## Saccharomyces cerevisiae TGL1 – Sterol esterase TGL1

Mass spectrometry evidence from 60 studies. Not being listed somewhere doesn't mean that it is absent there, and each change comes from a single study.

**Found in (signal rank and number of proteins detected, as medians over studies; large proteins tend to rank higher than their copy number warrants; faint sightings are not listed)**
* meiotic cells — rank 1200 of 2600 (1 study)
* cultured cells — rank 1600 of 3500 (45 studies, middle half 1200 to 2100)
* colonies — rank 1400 of 2500 (1 study)

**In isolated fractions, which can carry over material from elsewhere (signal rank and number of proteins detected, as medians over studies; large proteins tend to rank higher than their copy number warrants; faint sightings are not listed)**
* cultured cells, vacuolar membrane — rank 250 of 2600 (1 study)
* cultured cells, vacuoles — rank 190 of 1200 (2 studies, 180 to 200)
* cultured cells, nucleus — rank 530 of 3400 (1 study)
* cultured cells, chromatin — rank 820 of 4300 (2 studies, 700 to 950)

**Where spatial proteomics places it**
* lipid droplet — yeast cells

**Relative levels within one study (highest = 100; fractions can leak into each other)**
* fractions of cultured cells: carbonate-washed membranes 100, ER membranes, Rtn1 immunoisolation 94, crude membranes 54, whole 50
* fractions of cultured cells: 1,000 g pellet 100, 3,000 g pellet 90, 6,000 g pellet 69, 12,000 g pellet 58, down to 24,000 g pellet 49

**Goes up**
* wild-type Saccharomyces cerevisiae cells grown in SCD medium | tunicamycin (4 h) vs untreated | 1.8× (n=4)
* wild-type Saccharomyces cerevisiae cells grown in SCD medium | tunicamycin (4 h) vs untreated, in rpn4 deletion cells | 1.6× (n=4)
* Saccharomyces cerevisiae chemostat cultures at dilution rate 0.2 per hour | nitrogen limitation (C/N 30) vs carbon limitation | 1.7× (n=2)
* Saccharomyces cerevisiae chemostat cultures at dilution rate 0.2 per hour | nitrogen limitation (C/N 50) vs carbon limitation | 1.8× (n=2)
* Saccharomyces cerevisiae chemostat cultures at dilution rate 0.2 per hour | nitrogen limitation (C/N 115) vs carbon limitation | 2× (n=2)
* diploid SK1 budding yeast cells | 10 h vs 0 h in sporulation medium | 1.8× (n=3)
* Saccharomyces cerevisiae BY4741 cells | 2 h glycerol at 37°C vs glucose, wild type | 1.7× (n=4)

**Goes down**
* chromatin fraction of alpha-factor G1-arrested Saccharomyces cerevisiae cells | Zeocin vs untreated, in wild-type cells | 1.7× (n=3)
* diploid SK1 budding yeast cells | ndt80 deletion vs wild type, both at 10 h in sporulation medium | 1.7× (n=3)

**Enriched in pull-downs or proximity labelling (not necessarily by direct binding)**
* cobalt-affinity pull-downs from UV-irradiated Saccharomyces cerevisiae W303 cells | His-Hsc82 pull-down vs untagged strain pull-down | 5.1× (n=3)
* cobalt-affinity pull-downs from UV-irradiated Saccharomyces cerevisiae W303 cells | His-Hsp90-Bpa pull-down vs untagged strain pull-down | 3.6× (n=3)
* GFP-trap pull-downs from Saccharomyces cerevisiae W303 cells | Mcm4-GFP pull-down vs untagged control, both with MMS | quantified only in Mcm4-GFP, MMS (n=3)
* anti-GFP pull-downs from phosphate-starved (8 h) Saccharomyces cerevisiae cells | Atg11-3GFP pull-down vs GFP alone | quantified only in Atg11-GFP (n=4)
* streptavidin pull-downs from Saccharomyces cerevisiae cells overexpressing Pex3 under the TEF1 promoter, grown in YPAD with biotin | Pex3-TurboID pull-down vs control without TurboID, both with 100 µM biotin for 3 h | quantified only in Pex3-TurboID (n=3)

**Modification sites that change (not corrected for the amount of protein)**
* S437 phosphorylation (P34163): Saccharomyces cerevisiae wild-type cells grown in synthetic dextrose complete medium | nitrogen starvation vs exponential growth, wild type | 1.7× higher (n=6)
* S462 phosphorylation (P34163): Saccharomyces cerevisiae BY4741 cells | starvation vs exponential growth | 4.5× higher (n=2)
* S492 phosphorylation (P34163): Saccharomyces cerevisiae cells grown in synthetic dextrose complete medium | rapamycin for 1 h vs untreated, in npr1 deletion cells | 1.6× lower (n=3)
* S492 phosphorylation (P34163): Saccharomyces cerevisiae cells grown in SD medium | PKA inhibitor vs untreated, in exponential growth | 2.1× lower (n=3)
* S521 phosphorylation (P34163): Saccharomyces cerevisiae cells grown in SD medium | PKA inhibitor vs untreated, in exponential growth | 3.6× lower (n=3)
* S521 phosphorylation (P34163): Saccharomyces cerevisiae cells grown in SD medium | heat shock vs exponential growth, both untreated | 1.9× lower (n=3)
* S521 phosphorylation (P34163): Saccharomyces cerevisiae BY4741 cells | starvation vs exponential growth | 1.9× higher (n=2)
* S538 phosphorylation (P34163): Saccharomyces cerevisiae cells grown in SD medium | heat shock vs exponential growth, both untreated | 3.2× lower (n=3)
* S538 phosphorylation (P34163): Saccharomyces cerevisiae BY4741 cells | starvation vs exponential growth | 3.3× higher (n=2)
* T493 phosphorylation (P34163): Saccharomyces cerevisiae BY4741 cells | starvation vs exponential growth | 2.5× higher (n=2)
* T540 phosphorylation (P34163): Saccharomyces cerevisiae wild-type cells grown in synthetic dextrose complete medium | nitrogen starvation vs exponential growth, wild type | 2.1× lower (n=6)